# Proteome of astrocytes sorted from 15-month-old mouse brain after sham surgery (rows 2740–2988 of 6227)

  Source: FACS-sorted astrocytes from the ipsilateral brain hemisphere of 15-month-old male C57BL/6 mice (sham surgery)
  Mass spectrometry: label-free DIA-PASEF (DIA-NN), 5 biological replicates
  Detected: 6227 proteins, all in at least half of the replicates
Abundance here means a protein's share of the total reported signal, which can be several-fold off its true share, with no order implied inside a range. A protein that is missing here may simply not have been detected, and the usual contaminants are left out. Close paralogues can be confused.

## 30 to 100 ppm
gene,description
Abce1,ATP-binding cassette sub-family E member 1
Acox3,Peroxisomal acyl-coenzyme A oxidase 3
Acp2,Lysosomal acid phosphatase
Agfg1,Arf-GAP domain and FG repeat-containing protein 1
Aifm3,Apoptosis-inducing factor 3
Akap8,A-kinase anchor protein 8
Akt1s1,Proline-rich AKT1 substrate 1
Akt2,RAC-beta serine/threonine-protein kinase
Aldh1a7,"Aldehyde dehydrogenase, cytosolic 1"
Alpl,"Alkaline phosphatase, tissue-nonspecific isozyme"
Amacr,Alpha-methylacyl-CoA racemase
Ank3,Ankyrin-3
Ap3s2,AP-3 complex subunit sigma-2
Arfgap1,ADP-ribosylation factor GTPase-activating protein 1
Arnt2,Aryl hydrocarbon receptor nuclear translocator 2
Atrx,Transcriptional regulator ATRX
Atxn7l3b,Ataxin-7-like protein 3B
Babam1,BRISC and BRCA1-A complex member 1
Bag1,BAG family molecular chaperone regulator 1
Bag5,BAG family molecular chaperone regulator 5
Bbox1,Gamma-butyrobetaine dioxygenase
Bcam,Basal cell adhesion molecule
Bcat1,"Branched-chain-amino-acid aminotransferase, cytosolic"
Bcl2l2,Bcl-2-like protein 2
Bloc1s1,Biogenesis of lysosome-related organelles complex 1 subunit 1
Borcs7,BLOC-1-related complex subunit 7
Brd8,Bromodomain-containing protein 8
Bsdc1,BSD domain-containing protein 1
Bsn,Protein bassoon
Cab39,Calcium-binding protein 39
Cd200,OX-2 membrane glycoprotein
Cdc73,Parafibromin
Cep128,Centrosomal protein of 128 kDa
Cep250,Centrosome-associated protein CEP250
Cep43,Centrosomal protein 43
Cfdp1,Craniofacial development protein 1
Clint1,Clathrin interactor 1
Clip1,CAP-Gly domain-containing linker protein 1
Commd4,COMM domain-containing protein 4
Cpeb4,Cytoplasmic polyadenylation element-binding protein 4
Cplx2,Complexin-2
Cpox,"Oxygen-dependent coproporphyrinogen-III oxidase, mitochondrial"
Creld2,Protein disulfide isomerase Creld2
Cryzl1,Quinone oxidoreductase-like protein 1
Cstf1,Cleavage stimulation factor subunit 1
Cstf3,Cleavage stimulation factor subunit 3
Ctnna2,Catenin alpha-2
Cuedc2,CUE domain-containing protein 2
Cul3,Cullin-3
Cul5,Cullin-5
Cyp20a1,Cytochrome P450 20A1
Cyp4f14,Leukotriene-B4 omega-hydroxylase 3
Cyria,CYFIP-related Rac1 interactor A
D2hgdh,"D-2-hydroxyglutarate dehydrogenase, mitochondrial"
Dclk1,Serine/threonine-protein kinase DCLK1
Dhcr7,7-dehydrocholesterol reductase
Dhdh,"Trans-1,2-dihydrobenzene-1,2-diol dehydrogenase"
Dlg2,Disks large homolog 2
Dpysl5,Dihydropyrimidinase-related protein 5
Dync1i1,Cytoplasmic dynein 1 intermediate chain 1
Ece1,Endothelin-converting enzyme 1
Eif3j1/Eif3j2,Eukaryotic translation initiation factor 3 subunit J-A
Elp5,Elongator complex protein 5
Emc4,ER membrane protein complex subunit 4
Esam,Endothelial cell-selective adhesion molecule
Exosc5,Exosome complex component RRP46
Farsa,Phenylalanine--tRNA ligase alpha subunit
Fn1,Fibronectin
Fuom,Fucose mutarotase
Fyco1,FYVE and coiled-coil domain-containing protein 1
Fyttd1,UAP56-interacting factor
Gabarapl2,Gamma-aminobutyric acid receptor-associated protein-like 2
Gabpa,GA-binding protein alpha chain
Gapvd1,GTPase-activating protein and VPS9 domain-containing protein 1
Gart,Trifunctional purine biosynthetic protein adenosine-3
Gatc,"Glutamyl-tRNA(Gln) amidotransferase subunit C, mitochondrial"
Ggps1,Geranylgeranyl pyrophosphate synthase
Gid8,Glucose-induced degradation protein 8 homolog
Gmds,"GDP-mannose 4,6 dehydratase"
Golph3,Golgi phosphoprotein 3
Gosr1,Golgi SNAP receptor complex member 1
Gprc5b,G-protein coupled receptor family C group 5 member B
Gpx7,Glutathione peroxidase 7
Gripap1,GRIP1-associated protein 1
Gtf2f2,General transcription factor IIF subunit 2
Haghl,Hydroxyacylglutathione hydrolase-like protein
Hdac2,Histone deacetylase 2
Hddc2,5'-deoxynucleotidase HDDC2
Hmgb2,High mobility group protein B2
Hsd17b7,3-keto-steroid reductase/17-beta-hydroxysteroid dehydrogenase 7
Hspa12b,Heat shock 70 kDa protein 12B
Ifit3,Interferon-induced protein with tetratricopeptide repeats 3
Ift22,Intraflagellar transport protein 22 homolog
Ik,Protein Red
Ilrun,Protein ILRUN
Ints12,Integrator complex subunit 12
Ireb2,Iron-responsive element-binding protein 2
Isoc2b,Isochorismatase domain-containing protein 2B
Itga1,Integrin alpha-1
Itgb5,Integrin beta-5
Kcna2,Potassium voltage-gated channel subfamily A member 2
Kdsr,3-ketodihydrosphingosine reductase
Kifbp,KIF-binding protein
Lamtor4,Ragulator complex protein LAMTOR4
Lamtor5,Ragulator complex protein LAMTOR5
Lars1,"Leucine--tRNA ligase, cytoplasmic"
Lcmt1,Leucine carboxyl methyltransferase 1
Lcp1,Plastin-2
Lemd2,LEM domain-containing protein 2
Leo1,RNA polymerase-associated protein LEO1
Lpin1,Phosphatidate phosphatase LPIN1
Lrrfip2,Leucine-rich repeat flightless-interacting protein 2
Lsm4,U6 snRNA-associated Sm-like protein LSm4
Lss,Lanosterol synthase
Magi2,"Membrane-associated guanylate kinase, WW and PDZ domain-containing protein 2"
Man2a2,Alpha-mannosidase 2x
Mdp1,Magnesium-dependent phosphatase 1
Med21,Mediator of RNA polymerase II transcription subunit 21
Mfn1,Mitofusin-1
Mlf1,Myeloid leukemia factor 1
Mpdz,Multiple PDZ domain protein
Mpi,Mannose-6-phosphate isomerase
Mri1,Methylthioribose-1-phosphate isomerase
Mrpl23,Large ribosomal subunit protein uL23m
Mrps25,Small ribosomal subunit protein mS25
Msl2,E3 ubiquitin-protein ligase MSL2
Mthfd1l,"Monofunctional C1-tetrahydrofolate synthase, mitochondrial"
Myo7a,Unconventional myosin-VIIa
Naa25,"N-alpha-acetyltransferase 25, NatB auxiliary subunit"
Naglu,Alpha-N-acetylglucosaminidase
Ncan,Neurocan core protein
Ncbp1,Nuclear cap-binding protein subunit 1
Ncbp2,Nuclear cap-binding protein subunit 2
Nceh1,Neutral cholesterol ester hydrolase 1
Nde1,Nuclear distribution protein nudE homolog 1
Ndufaf5,"Arginine-hydroxylase NDUFAF5, mitochondrial"
Nedd4l,E3 ubiquitin-protein ligase NEDD4-like
Negr1,Neuronal growth regulator 1
Nfyc,Nuclear transcription factor Y subunit gamma
Niban2,Protein Niban 2
Nme5,Nucleoside diphosphate kinase homolog 5
Nsun2,RNA cytosine C(5)-methyltransferase NSUN2
Nt5c,"5'(3')-deoxyribonucleotidase, cytosolic type"
Nxn,Nucleoredoxin
Osbp,Oxysterol-binding protein 1
Oxa1l,Mitochondrial inner membrane protein OXA1L
Pabpc4,Polyadenylate-binding protein
Pbxip1,Pre-B-cell leukemia transcription factor-interacting protein 1
Pcbp4,Poly(rC)-binding protein 4
Pcnt,Pericentrin
Pcyox1l,Prenylcysteine oxidase 1-like
Pdcl,Phosducin-like protein
Pex14,Peroxisomal membrane protein PEX14
Pgap4,GPI-N-acetylgalactosamine transferase PGAP4
Pgghg,Protein-glucosylgalactosylhydroxylysine glucosidase
Phyhip,Phytanoyl-CoA hydroxylase-interacting protein
Pisd,"Phosphatidylserine decarboxylase proenzyme, mitochondrial"
Plaa,Phospholipase A-2-activating protein
Pm20d1,N-fatty-acyl-amino acid synthase/hydrolase PM20D1
Pmm2,Phosphomannomutase 2
Poc5,Centrosomal protein POC5
Polr2g,DNA-directed RNA polymerase II subunit RPB7
Polr2i,DNA-directed RNA polymerase II subunit RPB9
Ppie,Peptidyl-prolyl cis-trans isomerase E
Ppm1f,Protein phosphatase 1F
Ppp1r14a,Protein phosphatase 1 regulatory subunit 14A
Prmt1,Protein arginine N-methyltransferase 1
Prpf31,U4/U6 small nuclear ribonucleoprotein Prp31
Prps1,Ribose-phosphate pyrophosphokinase 1
Prps1l1,ribose-phosphate diphosphokinase
Prps2,Ribose-phosphate pyrophosphokinase 2
Prpsap2,Phosphoribosyl pyrophosphate synthase-associated protein 2
Prrt2,Proline-rich transmembrane protein 2
Ptk2,Focal adhesion kinase 1
Pxn,Paxillin
Rad50,DNA repair protein RAD50
Ralgapb,Ral GTPase-activating protein subunit beta
Rbm15,RNA-binding protein 15
Rcor3,REST corepressor 3
Rdh14,Retinol dehydrogenase 14
Rfk,Riboflavin kinase
Rftn2,Raftlin-2
Rfx3,Transcription factor RFX3
Rgs7,Regulator of G-protein signaling 7
Rnf181,E3 ubiquitin-protein ligase RNF181
Rnmt,mRNA cap guanine-N(7) methyltransferase
Rock1,Rho-associated protein kinase 1
Rpa1,Replication protein A 70 kDa DNA-binding subunit
Rpl10,Large ribosomal subunit protein uL16
Rpl24,Large ribosomal subunit protein eL24
Rps24,Small ribosomal subunit protein eS24
Rsrc2,Arginine/serine-rich coiled-coil protein 2
Scd2,Stearoyl-CoA desaturase 2
Sco2,"Protein SCO2 homolog, mitochondrial"
Scrib,Protein scribble homolog
Sdcbp,Syntenin-1
Sdsl,Serine dehydratase-like
Sec11c,Signal peptidase complex catalytic subunit SEC11C
Sec23a,Protein transport protein Sec23A
Sec61a1,Protein transport protein Sec61 subunit alpha isoform 1
Septin10,Septin-10
Sh3bgrl2,SH3 domain-binding glutamic acid-rich-like protein 2
Sh3gl1,Endophilin-A2
Slc20a1,Sodium-dependent phosphate transporter 1
Slc25a25,Mitochondrial adenyl nucleotide antiporter SLC25A25
Slk,STE20-like serine/threonine-protein kinase
Smap1,Stromal membrane-associated protein 1
Snrpa,U1 small nuclear ribonucleoprotein A
Snx15,Sorting nexin-15
Sort1,Sortilin
Spcs3,Signal peptidase complex subunit 3
Spryd7,SPRY domain-containing protein 7
Srprb,Signal recognition particle receptor subunit beta
Strn,Striatin
Supt16h,FACT complex subunit SPT16
Supv3l1,"ATP-dependent RNA helicase SUPV3L1, mitochondrial"
Sv2b,Synaptic vesicle glycoprotein 2B
Swap70,Switch-associated protein 70
Tango2,Transport and Golgi organization 2 homolog
Tars2,"Threonine--tRNA ligase, mitochondrial"
Tcerg1,Transcription elongation regulator 1
Thnsl2,Threonine synthase-like 2
Thtpa,Thiamine-triphosphatase
Tln2,Talin-2
Tmod3,Tropomodulin-3
Tns1,Tensin-1
Trappc12,Trafficking protein particle complex subunit 12
Trappc9,Trafficking protein particle complex subunit 9
Trim3,Tripartite motif-containing protein 3
Trip11,Thyroid hormone receptor interactor 11
Uba3,NEDD8-activating enzyme E1 catalytic subunit
Ubac2,Ubiquitin-associated domain-containing protein 2
Ube3a,Ubiquitin-protein ligase E3A
Ubl4a,Ubiquitin-like protein 4A
Ubr3,E3 ubiquitin-protein ligase UBR3
Ufl1,E3 UFM1-protein ligase 1
Ugt1a6,UDP-glucuronosyltransferase 1A6
Usf1,Upstream stimulatory factor 1
Usp39,Ubiquitin carboxyl-terminal hydrolase 39
Vat1l,Synaptic vesicle membrane protein VAT-1 homolog-like
Vmp1,Vacuole membrane protein 1
Washc2,WASH complex subunit 2
Wdr48,WD repeat-containing protein 48
Wtap,Pre-mRNA-splicing regulator WTAP
Xpnpep1,Xaa-Pro aminopeptidase 1
Ythdf3,YTH domain-containing family protein 3
Yy1,Transcriptional repressor protein YY1
Zbtb8os,Protein archease
Znf638,Zinc finger protein 638